**YHR202W (Uncharacterized protein YHR202W), Saccharomyces cerevisiae [P38887]**

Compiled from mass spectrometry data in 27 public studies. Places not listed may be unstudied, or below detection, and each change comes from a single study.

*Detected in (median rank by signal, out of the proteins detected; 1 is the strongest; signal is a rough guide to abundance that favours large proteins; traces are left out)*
- meiotic cells — rank 430 of 2600 (1 study)
- cultured cells — rank 2100 of 3900 (17 studies, middle half 960 to 2500)

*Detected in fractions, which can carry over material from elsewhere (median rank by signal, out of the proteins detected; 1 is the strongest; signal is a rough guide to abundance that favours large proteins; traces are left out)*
- cultured cells, vacuoles — rank 190 of 1200 (3 studies, 180 to 520)

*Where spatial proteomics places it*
- vacuole — yeast cells

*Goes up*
- wild-type Saccharomyces cerevisiae cells grown in SCD medium; tunicamycin (4 h) vs untreated: 17-fold (n=4)
- wild-type Saccharomyces cerevisiae cells grown in SCD medium; tunicamycin (4 h) vs untreated, in rpn4 deletion cells: 6.2-fold (n=4)
- Saccharomyces cerevisiae chemostat cultures at dilution rate 0.2 per hour; nitrogen limitation (C/N 30) vs carbon limitation: 1.3-fold (n=2)
- Saccharomyces cerevisiae chemostat cultures at dilution rate 0.2 per hour; nitrogen limitation (C/N 50) vs carbon limitation: 1.6-fold (n=2)
- diploid SK1 budding yeast cells; 5 h vs 0 h in sporulation medium: 2-fold (n=3)
- diploid SK1 budding yeast cells; 10 h vs 0 h in sporulation medium: 4-fold (n=3)
- clarified lysate of Saccharomyces cerevisiae BY4742 cells from log-phase culture; desiccated and rehydrated soluble fraction vs total lysate: 1.9-fold (n=3)
- Saccharomyces cerevisiae cells; ethanol vs glucose as carbon source, wild type: 2.2-fold (n=4)
- haploid Saccharomyces cerevisiae cells grown in SCD medium; prior heat shock vs no heat shock, 1 h glucose starvation: 1.8-fold (n=4)
- haploid Saccharomyces cerevisiae cells grown in SCD medium; prior heat shock vs no heat shock, 20 h glucose starvation: 2.3-fold (n=4)

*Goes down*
- Saccharomyces cerevisiae BY4741 rrp6 deletion cells vs Saccharomyces cerevisiae BY4741 wild-type cells; rrp6 deletion vs wild type, both naive: 14-fold (n=4)
- Saccharomyces cerevisiae W303-derived yeast cells; atg13 deletion vs wild type, both under nitrogen starvation: 1.8-fold (n=3)
- Saccharomyces cerevisiae W303-derived yeast cells; atg13 pho81 double deletion vs wild type, both under nitrogen starvation: 1.6-fold (n=3)